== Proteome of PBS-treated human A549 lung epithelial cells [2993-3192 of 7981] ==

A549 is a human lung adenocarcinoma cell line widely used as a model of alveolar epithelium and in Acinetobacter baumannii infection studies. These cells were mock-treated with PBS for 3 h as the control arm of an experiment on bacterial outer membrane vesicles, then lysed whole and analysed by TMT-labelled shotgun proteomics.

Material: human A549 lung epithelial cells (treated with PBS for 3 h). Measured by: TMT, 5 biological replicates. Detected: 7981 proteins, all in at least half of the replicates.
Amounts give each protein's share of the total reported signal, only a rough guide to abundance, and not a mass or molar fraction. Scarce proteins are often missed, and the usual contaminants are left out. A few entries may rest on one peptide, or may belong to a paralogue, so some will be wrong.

{"gene": "MRTFA", "name": "Myocardin-related transcription factor A", "amount (ppm)": 91}
{"gene": "UBXN4", "name": "UBX domain-containing protein 4", "amount (ppm)": 91}
{"gene": "STX5", "name": "Syntaxin-5", "amount (ppm)": 91}
{"gene": "ATP6V1F", "name": "V-type proton ATPase subunit F", "amount (ppm)": 91}
{"gene": "hsa:9765", "name": "", "amount (ppm)": 91}
{"gene": "CLASP2", "name": "CLIP-associating protein 2", "amount (ppm)": 91}
{"gene": "DLG5", "name": "Disks large homolog 5", "amount (ppm)": 91}
{"gene": "ARL6IP5", "name": "PRA1 family protein 3", "amount (ppm)": 91}
{"gene": "A8K6N5", "name": "", "amount (ppm)": 91}
{"gene": "SETDB1", "name": "Histone-lysine N-methyltransferase SETDB1", "amount (ppm)": 91}
{"gene": "TSEN34", "name": "tRNA-splicing endonuclease subunit Sen34", "amount (ppm)": 91}
{"gene": "L1RE1", "name": "LINE-1 retrotransposable element ORF1 protein", "amount (ppm)": 91}
{"gene": "COQ5", "name": "2-methoxy-6-polyprenyl-1,4-benzoquinol methylase, mitochondrial", "amount (ppm)": 91}
{"gene": "NFAT5", "name": "Nuclear factor of activated T-cells 5", "amount (ppm)": 91}
{"gene": "SNTB2", "name": "Beta-2-syntrophin", "amount (ppm)": 91}
{"gene": "ENOPH1", "name": "Enolase-phosphatase E1", "amount (ppm)": 91}
{"gene": "UBE4B", "name": "Ubiquitin conjugation factor E4 B", "amount (ppm)": 91}
{"gene": "DUS3L", "name": "tRNA-dihydrouridine(47) synthase [NAD(P)(+)]-like", "amount (ppm)": 91}
{"gene": "FAM234A", "name": "Protein FAM234A", "amount (ppm)": 91}
{"gene": "CRYM", "name": "Ketimine reductase mu-crystallin", "amount (ppm)": 91}
{"gene": "CNPY3", "name": "Protein canopy homolog 3", "amount (ppm)": 91}
{"gene": "ARFGAP2", "name": "ADP-ribosylation factor GTPase-activating protein 2", "amount (ppm)": 91}
{"gene": "PPP2R5E", "name": "Serine/threonine-protein phosphatase 2A 56 kDa regulatory subunit epsilon isoform", "amount (ppm)": 91}
{"gene": "BCL2L13", "name": "Bcl-2-like protein 13", "amount (ppm)": 91}
{"gene": "ARL2", "name": "ADP-ribosylation factor-like protein 2", "amount (ppm)": 91}
{"gene": "RIOX2", "name": "Ribosomal oxygenase 2", "amount (ppm)": 91}
{"gene": "BOLA2", "name": "BolA-like protein 2", "amount (ppm)": 91}
{"gene": "TMED7", "name": "Transmembrane emp24 domain-containing protein 7", "amount (ppm)": 91}
{"gene": "ZNF280C", "name": "Zinc finger protein 280C", "amount (ppm)": 91}
{"gene": "SCO2", "name": "Protein SCO2 homolog, mitochondrial", "amount (ppm)": 91}
{"gene": "B0UZY2", "name": "", "amount (ppm)": 91}
{"gene": "COPS3", "name": "COP9 signalosome complex subunit 3", "amount (ppm)": 90}
{"gene": "UNK", "name": "RING finger protein unkempt homolog", "amount (ppm)": 90}
{"gene": "AAK1", "name": "AP2-associated protein kinase 1", "amount (ppm)": 90}
{"gene": "DCTN6", "name": "Dynactin subunit 6", "amount (ppm)": 90}
{"gene": "LAMP1", "name": "Lysosome-associated membrane glycoprotein 1", "amount (ppm)": 90}
{"gene": "INTS14", "name": "Integrator complex subunit 14", "amount (ppm)": 90}
{"gene": "ACBD6", "name": "Acyl-CoA-binding domain-containing protein 6", "amount (ppm)": 90}
{"gene": "BIN3", "name": "Bridging integrator 3", "amount (ppm)": 90}
{"gene": "hsa:6868", "name": "", "amount (ppm)": 90}
{"gene": "MRPS18A", "name": "Large ribosomal subunit protein mL66", "amount (ppm)": 90}
{"gene": "TPM3", "name": "Tropomyosin alpha-3 chain", "amount (ppm)": 90}
{"gene": "UTP23", "name": "rRNA-processing protein UTP23 homolog", "amount (ppm)": 90}
{"gene": "CNOT2", "name": "CCR4-NOT transcription complex subunit 2", "amount (ppm)": 90}
{"gene": "NSL1", "name": "Kinetochore-associated protein NSL1 homolog", "amount (ppm)": 90}
{"gene": "COX6B1", "name": "Cytochrome c oxidase subunit 6B1", "amount (ppm)": 90}
{"gene": "DSN1", "name": "Kinetochore-associated protein DSN1 homolog", "amount (ppm)": 90}
{"gene": "B2R9W8", "name": "", "amount (ppm)": 90}
{"gene": "POLR2D", "name": "DNA-directed RNA polymerase II subunit RPB4", "amount (ppm)": 90}
{"gene": "SEC24A", "name": "Protein transport protein Sec24A", "amount (ppm)": 89}
{"gene": "ESS2", "name": "Splicing factor ESS-2 homolog", "amount (ppm)": 89}
{"gene": "TMEM263", "name": "Transmembrane protein 263", "amount (ppm)": 89}
{"gene": "CA13", "name": "Carbonic anhydrase 13", "amount (ppm)": 89}
{"gene": "PBXIP1", "name": "Pre-B-cell leukemia transcription factor-interacting protein 1", "amount (ppm)": 89}
{"gene": "AIFM2", "name": "Ferroptosis suppressor protein 1", "amount (ppm)": 89}
{"gene": "CTDSPL2", "name": "CTD small phosphatase-like protein 2", "amount (ppm)": 89}
{"gene": "RAB34", "name": "Ras-related protein Rab-34", "amount (ppm)": 89}
{"gene": "TBC1D9B", "name": "TBC1 domain family member 9B", "amount (ppm)": 89}
{"gene": "ARFGAP3", "name": "ADP-ribosylation factor GTPase-activating protein 3", "amount (ppm)": 89}
{"gene": "CMTR1", "name": "Cap-specific mRNA (nucleoside-2'-O-)-methyltransferase 1", "amount (ppm)": 89}
{"gene": "CNOT10", "name": "CCR4-NOT transcription complex subunit 10", "amount (ppm)": 89}
{"gene": "FLYWCH2", "name": "FLYWCH family member 2", "amount (ppm)": 89}
{"gene": "B2RAS0", "name": "", "amount (ppm)": 89}
{"gene": "NF1", "name": "Neurofibromin", "amount (ppm)": 89}
{"gene": "DRG2", "name": "Developmentally-regulated GTP-binding protein 2", "amount (ppm)": 89}
{"gene": "SMYD2", "name": "N-lysine methyltransferase SMYD2", "amount (ppm)": 89}
{"gene": "DPP7", "name": "Dipeptidyl peptidase 2", "amount (ppm)": 89}
{"gene": "APPL1", "name": "DCC-interacting protein 13-alpha", "amount (ppm)": 89}
{"gene": "VPS45", "name": "Vacuolar protein sorting-associated protein 45", "amount (ppm)": 89}
{"gene": "DERA", "name": "Deoxyribose-phosphate aldolase", "amount (ppm)": 88}
{"gene": "MMS19", "name": "MMS19 nucleotide excision repair protein homolog", "amount (ppm)": 88}
{"gene": "hsa:84950", "name": "", "amount (ppm)": 88}
{"gene": "ORC2", "name": "Origin recognition complex subunit 2", "amount (ppm)": 88}
{"gene": "ATP5F1EP2", "name": "ATP synthase subunit epsilon-like protein, mitochondrial", "amount (ppm)": 88}
{"gene": "DDA1", "name": "DET1- and DDB1-associated protein 1", "amount (ppm)": 88}
{"gene": "NRCAM", "name": "Neuronal cell adhesion molecule", "amount (ppm)": 88}
{"gene": "TEX10", "name": "Testis-expressed protein 10", "amount (ppm)": 88}
{"gene": "CD55", "name": "Complement decay-accelerating factor", "amount (ppm)": 88}
{"gene": "hsa:55192", "name": "", "amount (ppm)": 88}
{"gene": "LIN9", "name": "Protein lin-9 homolog", "amount (ppm)": 88}
{"gene": "ERAP1", "name": "Endoplasmic reticulum aminopeptidase 1", "amount (ppm)": 88}
{"gene": "MEAF6", "name": "Chromatin modification-related protein MEAF6", "amount (ppm)": 88}
{"gene": "TMX1", "name": "Thioredoxin-related transmembrane protein 1", "amount (ppm)": 88}
{"gene": "SENP3", "name": "Sentrin-specific protease 3", "amount (ppm)": 88}
{"gene": "NKAP", "name": "NF-kappa-B-activating protein", "amount (ppm)": 88}
{"gene": "NADK2", "name": "NAD kinase 2, mitochondrial", "amount (ppm)": 88}
{"gene": "MORC2", "name": "ATPase MORC2", "amount (ppm)": 88}
{"gene": "COQ8B", "name": "Atypical kinase COQ8B, mitochondrial", "amount (ppm)": 88}
{"gene": "TIMM21", "name": "Mitochondrial import inner membrane translocase subunit Tim21", "amount (ppm)": 88}
{"gene": "KHDRBS3", "name": "KH domain-containing, RNA-binding, signal transduction-associated protein 3", "amount (ppm)": 88}
{"gene": "B2RCV5", "name": "", "amount (ppm)": 88}
{"gene": "SUN1", "name": "SUN domain-containing protein 1", "amount (ppm)": 88}
{"gene": "A9JX12", "name": "", "amount (ppm)": 88}
{"gene": "THNSL1", "name": "Threonine synthase-like 1", "amount (ppm)": 88}
{"gene": "THADA", "name": "tRNA (32-2'-O)-methyltransferase regulator THADA", "amount (ppm)": 88}
{"gene": "NTMT1", "name": "N-terminal Xaa-Pro-Lys N-methyltransferase 1", "amount (ppm)": 88}
{"gene": "SP3", "name": "Transcription factor Sp3", "amount (ppm)": 88}
{"gene": "PALM", "name": "Paralemmin-1", "amount (ppm)": 87}
{"gene": "TCF12", "name": "Transcription factor 12", "amount (ppm)": 87}
{"gene": "POLE3", "name": "DNA polymerase epsilon subunit 3", "amount (ppm)": 87}
{"gene": "PDIA5", "name": "Protein disulfide-isomerase A5", "amount (ppm)": 87}
{"gene": "RBPMS", "name": "RNA-binding protein with multiple splicing", "amount (ppm)": 87}
{"gene": "RPL35", "name": "Large ribosomal subunit protein uL29", "amount (ppm)": 87}
{"gene": "SLC27A2", "name": "Long-chain fatty acid transport protein 2", "amount (ppm)": 87}
{"gene": "hsa:6631", "name": "", "amount (ppm)": 87}
{"gene": "DDX39A", "name": "ATP-dependent RNA helicase DDX39A", "amount (ppm)": 87}
{"gene": "MIB1", "name": "E3 ubiquitin-protein ligase MIB1", "amount (ppm)": 87}
{"gene": "TMTC3", "name": "Protein O-mannosyl-transferase TMTC3", "amount (ppm)": 87}
{"gene": "POLR1B", "name": "DNA-directed RNA polymerase I subunit RPA2", "amount (ppm)": 87}
{"gene": "HIF1AN", "name": "Hypoxia-inducible factor 1-alpha inhibitor", "amount (ppm)": 87}
{"gene": "PM20D2", "name": "Xaa-Arg dipeptidase", "amount (ppm)": 87}
{"gene": "AKAP17A", "name": "A-kinase anchor protein 17A", "amount (ppm)": 87}
{"gene": "MAIP1", "name": "m-AAA protease-interacting protein 1, mitochondrial", "amount (ppm)": 87}
{"gene": "NACC1", "name": "Nucleus accumbens-associated protein 1", "amount (ppm)": 87}
{"gene": "SMAD3", "name": "Mothers against decapentaplegic homolog 3", "amount (ppm)": 87}
{"gene": "CNOT9", "name": "CCR4-NOT transcription complex subunit 9", "amount (ppm)": 87}
{"gene": "DNTTIP1", "name": "Deoxynucleotidyltransferase terminal-interacting protein 1", "amount (ppm)": 87}
{"gene": "CYP51A1", "name": "Lanosterol 14-alpha demethylase", "amount (ppm)": 87}
{"gene": "TRIM47", "name": "E3 ubiquitin-protein ligase TRIM47", "amount (ppm)": 87}
{"gene": "MPI", "name": "Mannose-6-phosphate isomerase", "amount (ppm)": 86}
{"gene": "ERAL1", "name": "GTPase Era, mitochondrial", "amount (ppm)": 86}
{"gene": "MTERF3", "name": "Transcription termination factor 3, mitochondrial", "amount (ppm)": 86}
{"gene": "SKA1", "name": "SKA complex subunit 1", "amount (ppm)": 86}
{"gene": "PCCA", "name": "Propionyl-CoA carboxylase alpha chain, mitochondrial", "amount (ppm)": 86}
{"gene": "MCEE", "name": "Methylmalonyl-CoA epimerase, mitochondrial", "amount (ppm)": 86}
{"gene": "CENPV", "name": "Centromere protein V", "amount (ppm)": 86}
{"gene": "POLR2J", "name": "DNA-directed RNA polymerase II subunit RPB11-a", "amount (ppm)": 86}
{"gene": "GCDH", "name": "Glutaryl-CoA dehydrogenase, mitochondrial", "amount (ppm)": 86}
{"gene": "PURB", "name": "Transcriptional regulator protein Pur-beta", "amount (ppm)": 86}
{"gene": "TPBG", "name": "Trophoblast glycoprotein", "amount (ppm)": 86}
{"gene": "COG7", "name": "Conserved oligomeric Golgi complex subunit 7", "amount (ppm)": 86}
{"gene": "SNX12", "name": "Sorting nexin-12", "amount (ppm)": 86}
{"gene": "ILVBL", "name": "2-hydroxyacyl-CoA lyase 2", "amount (ppm)": 86}
{"gene": "EXOSC3", "name": "Exosome complex component RRP40", "amount (ppm)": 86}
{"gene": "HSPB8", "name": "Heat shock protein beta-8", "amount (ppm)": 86}
{"gene": "NGRN", "name": "Neugrin", "amount (ppm)": 86}
{"gene": "KANK2", "name": "KN motif and ankyrin repeat domain-containing protein 2", "amount (ppm)": 86}
{"gene": "FSAF1", "name": "40S small subunit processome assembly factor 1", "amount (ppm)": 86}
{"gene": "B4DGU9", "name": "", "amount (ppm)": 86}
{"gene": "WASF2", "name": "Actin-binding protein WASF2", "amount (ppm)": 86}
{"gene": "hsa:3678", "name": "", "amount (ppm)": 86}
{"gene": "RBBP9", "name": "Serine hydrolase RBBP9", "amount (ppm)": 86}
{"gene": "DTL", "name": "Denticleless protein homolog", "amount (ppm)": 86}
{"gene": "A5PLL5", "name": "", "amount (ppm)": 86}
{"gene": "SASS6", "name": "Spindle assembly abnormal protein 6 homolog", "amount (ppm)": 86}
{"gene": "POU2F1", "name": "POU domain, class 2, transcription factor 1", "amount (ppm)": 85}
{"gene": "VEZF1", "name": "Vascular endothelial zinc finger 1", "amount (ppm)": 85}
{"gene": "AKT1S1", "name": "Proline-rich AKT1 substrate 1", "amount (ppm)": 85}
{"gene": "A6NM55", "name": "", "amount (ppm)": 85}
{"gene": "RGS10", "name": "Regulator of G-protein signaling 10", "amount (ppm)": 85}
{"gene": "TOLLIP", "name": "Toll-interacting protein", "amount (ppm)": 85}
{"gene": "BIRC5", "name": "Baculoviral IAP repeat-containing protein 5", "amount (ppm)": 85}
{"gene": "BICD1", "name": "Protein bicaudal D homolog 1", "amount (ppm)": 85}
{"gene": "PDZD8", "name": "PDZ domain-containing protein 8", "amount (ppm)": 85}
{"gene": "FBXO22", "name": "F-box only protein 22", "amount (ppm)": 85}
{"gene": "SLC30A1", "name": "Proton-coupled zinc antiporter SLC30A1", "amount (ppm)": 85}
{"gene": "HAGH", "name": "Hydroxyacylglutathione hydrolase, mitochondrial", "amount (ppm)": 85}
{"gene": "FANCI", "name": "Fanconi anemia group I protein", "amount (ppm)": 85}
{"gene": "RIOK2", "name": "Serine/threonine-protein kinase RIO2", "amount (ppm)": 85}
{"gene": "CEP20", "name": "Centrosomal protein 20", "amount (ppm)": 85}
{"gene": "B3KWG1", "name": "", "amount (ppm)": 85}
{"gene": "MVB12A", "name": "Multivesicular body subunit 12A", "amount (ppm)": 85}
{"gene": "RAB27B", "name": "Ras-related protein Rab-27B", "amount (ppm)": 85}
{"gene": "ZNF346", "name": "Zinc finger protein 346", "amount (ppm)": 85}
{"gene": "NDUFB5", "name": "NADH dehydrogenase [ubiquinone] 1 beta subcomplex subunit 5, mitochondrial", "amount (ppm)": 85}
{"gene": "SULT1A4", "name": "Sulfotransferase 1A4", "amount (ppm)": 85}
{"gene": "ANKMY2", "name": "Ankyrin repeat and MYND domain-containing protein 2", "amount (ppm)": 85}
{"gene": "RPP25", "name": "Ribonuclease P protein subunit p25", "amount (ppm)": 85}
{"gene": "PARP2", "name": "Poly [ADP-ribose] polymerase 2", "amount (ppm)": 85}
{"gene": "PDCL", "name": "Phosducin-like protein", "amount (ppm)": 85}
{"gene": "NSMCE3", "name": "Non-structural maintenance of chromosomes element 3 homolog", "amount (ppm)": 85}
{"gene": "MRPS30", "name": "Large ribosomal subunit protein mL65", "amount (ppm)": 85}
{"gene": "LEO1", "name": "RNA polymerase-associated protein LEO1", "amount (ppm)": 85}
{"gene": "CUEDC2", "name": "CUE domain-containing protein 2", "amount (ppm)": 85}
{"gene": "OCRL", "name": "Inositol polyphosphate 5-phosphatase OCRL", "amount (ppm)": 85}
{"gene": "CHD8", "name": "Chromodomain-helicase-DNA-binding protein 8", "amount (ppm)": 85}
{"gene": "DCUN1D1", "name": "DCN1-like protein 1", "amount (ppm)": 85}
{"gene": "CD46", "name": "Membrane cofactor protein", "amount (ppm)": 85}
{"gene": "TRAPPC8", "name": "Trafficking protein particle complex subunit 8", "amount (ppm)": 85}
{"gene": "CHD2", "name": "Chromodomain-helicase-DNA-binding protein 2", "amount (ppm)": 85}
{"gene": "GATD1", "name": "Glutamine amidotransferase-like class 1 domain-containing protein 1", "amount (ppm)": 85}
{"gene": "MICAL3", "name": "[F-actin]-monooxygenase MICAL3", "amount (ppm)": 84}
{"gene": "DDX55", "name": "ATP-dependent RNA helicase DDX55", "amount (ppm)": 84}
{"gene": "CHMP7", "name": "Charged multivesicular body protein 7", "amount (ppm)": 84}
{"gene": "UBE2V1", "name": "Ubiquitin-conjugating enzyme E2 variant 1", "amount (ppm)": 84}
{"gene": "FAHD1", "name": "Oxaloacetate tautomerase FAHD1, mitochondrial", "amount (ppm)": 84}
{"gene": "RNGTT", "name": "mRNA-capping enzyme", "amount (ppm)": 84}
{"gene": "AGA", "name": "N(4)-(beta-N-acetylglucosaminyl)-L-asparaginase", "amount (ppm)": 84}
{"gene": "RPS27", "name": "Small ribosomal subunit protein eS27", "amount (ppm)": 84}
{"gene": "CENPC", "name": "Centromere protein C", "amount (ppm)": 84}
{"gene": "ARAP1", "name": "Arf-GAP with Rho-GAP domain, ANK repeat and PH domain-containing protein 1", "amount (ppm)": 84}
{"gene": "NUB1", "name": "NEDD8 ultimate buster 1", "amount (ppm)": 84}
{"gene": "TRIM56", "name": "E3 ubiquitin-protein ligase TRIM56", "amount (ppm)": 84}
{"gene": "PML", "name": "Protein PML", "amount (ppm)": 84}
{"gene": "DICER1", "name": "Endoribonuclease Dicer", "amount (ppm)": 84}
{"gene": "HACL1", "name": "2-hydroxyacyl-CoA lyase 1", "amount (ppm)": 84}
{"gene": "B4DI13", "name": "", "amount (ppm)": 84}
{"gene": "SUPV3L1", "name": "ATP-dependent RNA helicase SUPV3L1, mitochondrial", "amount (ppm)": 84}
{"gene": "A8K3R6", "name": "", "amount (ppm)": 84}
{"gene": "FLAD1", "name": "FAD synthase", "amount (ppm)": 84}